# Danio rerio Condensin complex subunit 3 (ncapg)

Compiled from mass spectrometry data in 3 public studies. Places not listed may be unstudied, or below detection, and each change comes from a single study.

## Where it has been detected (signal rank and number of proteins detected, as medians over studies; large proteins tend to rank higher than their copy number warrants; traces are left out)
- sperm: rank 1800 of 4700 (1 study)
- PAC2 cells: rank 2400 of 6400 (1 study)
- larval trunk: rank 2700 of 6800 (1 study)

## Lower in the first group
- zebrafish PAC2 embryonic cell line cultured cells | day 14 (stationary phase) vs day 8 (exponential phase) | 2.1-fold (n=4)
- zebrafish PAC2 embryonic cell line cultured cells | day 28 (late stationary phase) vs day 4 (early exponential phase) | 3.9-fold (n=3)
- zebrafish PAC2 embryonic cell line cultured cells | day 18 (early stationary phase) vs day 7 (mid-exponential phase) | 3.3-fold (n=3)